== BP1319 – GntR-family transcriptional regulator, Bordetella pertussis ==

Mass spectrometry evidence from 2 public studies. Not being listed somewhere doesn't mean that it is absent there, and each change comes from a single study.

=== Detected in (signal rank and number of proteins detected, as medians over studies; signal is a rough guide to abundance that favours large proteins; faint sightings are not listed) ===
• cultured cells | #1500 of 2300 (1 study)

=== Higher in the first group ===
• iron-depleted vs iron-replete medium, hfq mutant — Bordetella pertussis Tohama I cultured in Steiner-Scholte medium — quantified only in hfq mutant iron-depleted (n=4)

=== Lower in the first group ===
• 50 mM MgSO4 modulating conditions vs non-modulating conditions, in wild type — Bordetella pertussis Tohama I cells grown in Stainer-Scholte medium — 1.6-fold (n=5)